**Proteins near LSD1 in mouse embryonic stem cells after 24 hours of retinoic acid, by BioID**

LSD1 (Kdm1a) is a histone demethylase that acts within the CoREST corepressor complex and is needed for embryonic stem cells to differentiate properly. Lsd1 conditional knockout stem cells rescued with BirA*-LSD1, or control cells with nuclear BirA* alone, were moved from LIF-containing medium to differentiation medium with 1 µM retinoic acid. The cells were labelled with biotin and harvested at 24 hours, and biotinylated proteins were captured on streptavidin. Retinoic acid lowers the pluripotency factors OCT4 and NANOG over this period.

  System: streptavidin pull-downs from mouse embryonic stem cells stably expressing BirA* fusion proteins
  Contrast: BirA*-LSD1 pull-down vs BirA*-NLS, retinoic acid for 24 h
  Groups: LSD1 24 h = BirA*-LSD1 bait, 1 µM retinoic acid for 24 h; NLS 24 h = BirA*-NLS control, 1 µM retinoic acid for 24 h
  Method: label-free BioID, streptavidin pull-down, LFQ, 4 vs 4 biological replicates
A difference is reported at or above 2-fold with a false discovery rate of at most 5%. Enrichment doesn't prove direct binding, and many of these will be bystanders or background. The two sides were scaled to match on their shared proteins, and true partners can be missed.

Of 2235 proteins compared, 139 were enriched.

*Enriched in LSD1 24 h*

| symbol | name | fold | replicates agreeing | q |
| --- | --- | --- | --- | --- |
| Kdm1a | Lysine-specific histone demethylase 1A | 970-fold | 4/4 | 2e-07 |
| Rcor1 | REST corepressor 1 | 570-fold | 4/4 | 6e-06 |
| Sfmbt1 | Scm-like with four MBT domains protein 1 | 510-fold | 4/4 | 6e-07 |
| Zfp217 | Zinc finger protein 217 | 310-fold | 4/4 | 5e-08 |
| Rcor2 | REST corepressor 2 | 210-fold | 4/4 | 2e-08 |
| Rreb1 | Ras-responsive element-binding protein 1 | 200-fold | 4/4 | 0.0009 |
| Gse1 | Genetic suppressor element 1 | 190-fold | 4/4 | 6e-07 |
| Phf21a | PHD finger protein 21A | 150-fold | 4/4 | 1e-06 |
| Zmym2 | Zinc finger MYM-type protein 2 | 140-fold | 4/4 | 2e-07 |
| Zmym3 | Zinc finger MYM-type protein 3 | 92-fold | 4/4 | 5e-07 |
| L3mbtl3 | Lethal(3)malignant brain tumor-like protein 3 | 77-fold | 4/4 | 1e-06 |
| Ascc3 | Activating signal cointegrator 1 complex subunit 3 | 68-fold | 4/4 | 0.0002 |
| Hdac2 | Histone deacetylase 2 | 63-fold | 4/4 | 5e-06 |
| Prdm2 | PR domain zinc finger protein 2 | 63-fold | 4/4 | 0.0002 |
| Nol4l | Nucleolar protein 4-like | 60-fold | 4/4 | 4e-05 |
| Znf280d | Zinc finger protein 280D | 59-fold | 4/4 | 3e-06 |
| Znf516 | Zinc finger protein 516 | 58-fold | 4/4 | 1e-07 |
| Lcorl | Ligand-dependent nuclear receptor corepressor-like protein | 34-fold | 4/4 | 0.0003 |
| Zeb1 | Zinc finger E-box-binding homeobox 1 | 29-fold | 4/4 | 2e-05 |
| Hdac1 | Histone deacetylase 1 | 24-fold | 4/4 | 5e-07 |
| Samd1 | Sterile alpha motif domain-containing protein 1 | 22-fold | 4/4 | 6e-05 |
| Zmym5 | Zinc finger MYM-type protein 5 | 20-fold | 4/4 | 2e-05 |
| Ctbp2 | C-terminal-binding protein 2 | 19-fold | 4/4 | 2e-06 |
| Q8C4P0 | Uncharacterized protein KIAA1958 homolog | 16-fold | 4/4 | 0.0009 |
| Rlf | Rearranged L-myc fusion sequence | 14-fold | 4/4 | 0.001 |
| Adnp | Activity-dependent neuroprotector homeobox protein | 14-fold | 4/4 | 3e-06 |
| Gtf3c2 | General transcription factor 3C polypeptide 2 | 12-fold | 4/4 | 2e-05 |
| Dynll1 | Dynein light chain 1, cytoplasmic | 12-fold | 4/4 | 1e-05 |
| Znf592 | Zinc finger protein 592 | 12-fold | 4/4 | 0.0004 |
| Trps1 | Zinc finger transcription factor Trps1 | 12-fold | 4/4 | 0.0002 |
| Ncor2 | Nuclear receptor corepressor 2 | 11-fold | 4/4 | 2e-05 |
| Nrip1 | Nuclear receptor-interacting protein 1 | 11-fold | 4/4 | 6e-05 |
| Lin9 | Protein lin-9 homolog | 10-fold | 4/4 | 0.001 |
| Mybl2 | Myb-related protein B | 10-fold | 4/4 | 8e-06 |
| Rbbp8nl | RBBP8 N-terminal like | 8.7-fold | 4/4 | 0.003 |
| Arid5b | AT-rich interactive domain-containing protein 5B | 8.5-fold | 4/4 | 4e-05 |
| Gtf2i | General transcription factor II-I | 8.3-fold | 4/4 | 3e-06 |
| Phc3 | Polyhomeotic-like protein 3 | 8.1-fold | 4/4 | 0.02 |
| Zmym4 | Zinc finger MYM-type protein 4 | 7.9-fold | 4/4 | 6e-06 |
| Pogz | Pogo transposable element with ZNF domain | 7.6-fold | 4/4 | 0.002 |
| Setdb1 | Histone-lysine N-methyltransferase SETDB1 | 7.5-fold | 4/4 | 1e-05 |
| Zmynd8 | Zinc finger, MYND-type containing 8 | 7.4-fold | 4/4 | 0.008 |
| Ubqln4 | Ubiquilin-4 | 7.2-fold | 4/4 | 0.0006 |
| Rbbp8 | DNA endonuclease RBBP8 | 7-fold | 4/4 | 2e-05 |
| Atf7ip | Activating transcription factor 7-interacting protein 1 | 6.9-fold | 4/4 | 1e-05 |
| Gtf3c1 | General transcription factor 3C polypeptide 1 | 6.9-fold | 4/4 | 2e-05 |
| Gtf3c4 | General transcription factor 3C polypeptide 4 | 6.9-fold | 4/4 | 2e-05 |
| Gtf3c6 | General transcription factor 3C polypeptide 6 | 6.5-fold | 4/4 | 0.003 |
| Slc39a7 | Zinc transporter SLC39A7 | 6-fold | 4/4 | 0.004 |
| Gtf3c3 | General transcription factor IIIC, polypeptide 3 | 5.8-fold | 4/4 | 0.0001 |
| Chd4 | Chromodomain-helicase-DNA-binding protein 4 | 5.6-fold | 4/4 | 0.0001 |
| Kdm5b | Lysine-specific demethylase 5B | 5.6-fold | 4/4 | 0.004 |
| Cep131 | Centrosomal protein of 131 kDa | 5.3-fold | 3/3 | 0.005 |
| Znf687 | Zinc finger protein 687 | 5.3-fold | 4/4 | 0.03 |
| Nsd2 | Histone-lysine N-methyltransferase NSD2 | 5.3-fold | 4/4 | 0.02 |
| Atf7ip2 | Activating transcription factor 7-interacting protein 2 | 5.3-fold | 4/4 | 0.001 |
| Ppib | Peptidyl-prolyl cis-trans isomerase B | 5.2-fold | 3/3 | 0.01 |
| Zfp532 | Zinc finger protein 532 | 5.2-fold | 4/4 | 0.0006 |
| Six4 | Homeobox protein SIX4 | 5.1-fold | 4/4 | 0.005 |
| Tle4/Tle1 | Transducin-like enhancer protein 4 | 5.1-fold | 4/4 | 6e-05 |
| Arl14ep | ARL14 effector protein | 5.1-fold | 4/4 | 0.002 |
| Nedd8 | Ubiquitin-like protein NEDD8 | 5-fold | 3/3 | 0.03 |
| Trerf1 | Transcriptional-regulating factor 1 | 4.7-fold | 4/4 | 0.003 |
| Zscan4f | Zinc finger and SCAN domain containing protein 4F | 4.6-fold | 4/4 | 0.02 |
| Rest | RE1-silencing transcription factor | 4.6-fold | 4/4 | 0.04 |
| Msantd2 | Myb/SANT-like DNA-binding domain-containing protein 2 | 4.5-fold | 4/4 | 3e-05 |
| Psmd6 | 26S proteasome non-ATPase regulatory subunit 6 | 4.4-fold | 4/4 | 0.009 |
| Zbtb10 | Zinc finger and BTB domain containing 10 | 4.4-fold | 4/4 | 0.001 |
| Apc | Adenomatous polyposis coli protein | 4.3-fold | 4/4 | 0.01 |
| Shroom3 | Protein Shroom3 | 4.2-fold | 4/4 | 0.03 |
| Lin54 | Protein lin-54 homolog | 4.2-fold | 4/4 | 6e-05 |
| Dnah7a | Dynein axonemal heavy chain 7 | 4-fold | 4/4 | 0.008 |
| Gtf3c5 | General transcription factor 3C polypeptide 5 | 3.8-fold | 4/4 | 0.003 |
| Zscan4c | Zinc finger and SCAN domain containing protein 4C | 3.8-fold | 4/4 | 0.04 |
| Q3TEI4 | Uncharacterized protein C15orf39 homolog | 3.7-fold | 4/4 | 0.01 |
| Pias2 | E3 SUMO-protein ligase PIAS2 | 3.6-fold | 4/4 | 0.006 |
| Lpp | Lipoma-preferred partner homolog | 3.6-fold | 3/3 | 0.02 |
| Fscn1 | Fascin | 3.6-fold | 4/4 | 0.03 |
| Gnas | Guanine nucleotide-binding protein G(s) subunit alpha isoforms short | 3.6-fold | 4/4 | 0.02 |
| Fiz1 | Flt3-interacting zinc finger protein 1 | 3.4-fold | 4/4 | 0.002 |
| Pin4 | Peptidyl-prolyl cis-trans isomerase NIMA-interacting 4 | 3.2-fold | 4/4 | 0.006 |
| Gpd2 | Glycerol-3-phosphate dehydrogenase, mitochondrial | 3.2-fold | 4/4 | 0.04 |
| Dppa5a/Dppa5b | Developmental pluripotency-associated protein 5A | 3.2-fold | 4/4 | 0.002 |
| Trim27 | Zinc finger protein RFP | 3.1-fold | 4/4 | 0.04 |
| Zbtb33 | Transcriptional regulator Kaiso | 3.1-fold | 4/4 | 0.005 |
| Zbtb21 | Zinc finger and BTB domain containing 21 | 3.1-fold | 4/4 | 0.0007 |
| Ranbp2 | E3 SUMO-protein ligase RanBP2 | 3-fold | 4/4 | 9e-05 |
| Lrp1 | Prolow-density lipoprotein receptor-related protein 1 | 3-fold | 4/4 | 0.05 |
| Thumpd3 | tRNA (guanine(6)-N(2))-methyltransferase THUMP3 | 3-fold | 4/4 | 0.04 |
| Eif3j1/Eif3j2 | Eukaryotic translation initiation factor 3 subunit J-A | 3-fold | 4/4 | 0.01 |
| Ammecr1l | AMMECR1-like protein | 3-fold | 4/4 | 0.04 |
| Triml2 | Tripartite motif family-like 2 | 3-fold | 4/4 | 0.003 |
| Eif3k | Eukaryotic translation initiation factor 3 subunit K | 3-fold | 3/3 | 0.05 |
| Bcor | BCL-6 corepressor | 2.9-fold | 4/4 | 0.02 |
| Cbx1 | Chromobox protein homolog 1 | 2.9-fold | 4/4 | 0.01 |
| Mid1ip1 | Mid1-interacting protein 1 | 2.9-fold | 4/4 | 0.04 |
| Champ1 | Chromosome alignment-maintaining phosphoprotein 1 | 2.9-fold | 4/4 | 0.03 |
| Ncor1 | Nuclear receptor corepressor 1 | 2.9-fold | 4/4 | 0.002 |
| Sall1 | Sal-like protein 1 | 2.9-fold | 4/4 | 0.04 |
| Trim24 | Transcription intermediary factor 1-alpha | 2.9-fold | 4/4 | 0.001 |
| Nacc1 | Nucleus accumbens-associated protein 1 | 2.8-fold | 4/4 | 0.001 |
| Phc1 | Polyhomeotic-like protein 1 | 2.8-fold | 4/4 | 0.002 |
| Znf131 | Zinc finger protein 131 | 2.8-fold | 4/4 | 0.005 |
| Rere | Arginine-glutamic acid dipeptide repeats protein | 2.8-fold | 4/4 | 0.01 |
| Znf609 | Zinc finger protein 609 | 2.8-fold | 4/4 | 0.003 |
| Nr2c1 | Nuclear receptor subfamily 2 group C member 1 | 2.7-fold | 4/4 | 0.007 |
| Erp44 | Endoplasmic reticulum resident protein 44 | 2.7-fold | 4/4 | 0.03 |
| Aimp1 | Aminoacyl tRNA synthase complex-interacting multifunctional protein 1 | 2.7-fold | 4/4 | 0.003 |
| Tbl1x | F-box-like/WD repeat-containing protein TBL1X | 2.6-fold | 4/4 | 0.01 |
| Kdm5a | Lysine-specific demethylase 5A | 2.6-fold | 4/4 | 0.04 |
| Tubb6 | Tubulin beta-6 chain | 2.6-fold | 4/4 | 0.009 |
| Zbtb9 | Zinc finger and BTB domain-containing protein 9 | 2.6-fold | 4/4 | 0.04 |
| Pml | Protein PML | 2.5-fold | 4/4 | 0.0006 |
| Prr12 | Proline-rich protein 12 | 2.5-fold | 4/4 | 0.01 |
| Jmjd1c | Probable JmjC domain-containing histone demethylation protein 2C | 2.4-fold | 4/4 | 0.002 |
| Bag3 | BAG family molecular chaperone regulator 3 | 2.4-fold | 4/4 | 0.03 |
| Qser1 | Glutamine and serine-rich protein 1 | 2.4-fold | 4/4 | 0.004 |
| Hprt1 | Hypoxanthine-guanine phosphoribosyltransferase | 2.4-fold | 4/4 | 0.03 |
| Msto1 | Protein misato homolog 1 | 2.3-fold | 4/4 | 0.004 |
| Akap8l | A-kinase anchor protein 8-like | 2.3-fold | 4/4 | 0.02 |
| Znf423 | Zinc finger protein 423 | 2.3-fold | 4/4 | 0.02 |
| Resf1 | Retroelement silencing factor 1 | 2.3-fold | 4/4 | 0.001 |
| Prdx2 | Peroxiredoxin-2 | 2.3-fold | 4/4 | 0.008 |
| Pask | PAS domain-containing serine/threonine-protein kinase | 2.2-fold | 4/4 | 0.01 |
| Dusp9 | Dual specificity protein phosphatase | 2.2-fold | 4/4 | 0.04 |
| Rangap1 | Ran GTPase-activating protein 1 | 2.2-fold | 4/4 | 0.002 |
| Gabpa | GA-binding protein alpha chain | 2.2-fold | 4/4 | 0.03 |
| Ckap4 | Cytoskeleton-associated protein 4 | 2.2-fold | 4/4 | 0.02 |
| Cbx3 | Chromobox protein homolog 3 | 2.1-fold | 4/4 | 0.004 |
| Coa7 | Cytochrome c oxidase assembly factor 7 | 2.1-fold | 4/4 | 0.04 |
| Tmem11 | Transmembrane protein 11, mitochondrial | 2.1-fold | 4/4 | 0.03 |
| Wdr26 | WD repeat-containing protein 26 | 2-fold | 4/4 | 0.009 |
| Sall4 | Sal-like protein 4 | 2-fold | 4/4 | 0.01 |
| Iqgap1 | Ras GTPase-activating-like protein IQGAP1 | 2-fold | 4/4 | 0.02 |
| Gatad2b | Transcriptional repressor p66-beta | 2-fold | 4/4 | 0.009 |
| Cdh23 | Cadherin-23 | 2-fold | 4/4 | 0.03 |
| Ncoa3 | Nuclear receptor coactivator 3 | 2-fold | 4/4 | 0.03 |

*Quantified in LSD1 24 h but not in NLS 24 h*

| gene | protein | replicates detected |
| --- | --- | --- |
| Sfmbt2 | Scm-like with four MBT domains protein 2 | 4/4 |
| Ctbp1 | C-terminal-binding protein 1 | 4/4 |

Core CoREST subunits remain among the strongest hits, including Rcor1, Rcor2, Hdac1, Hdac2, Phf21a and Gse1, alongside Sfmbt1, Sfmbt2, Ctbp1 and Ctbp2. Ascc3, Rlf and Six4 are also enriched. Bait and control lines are separate clones.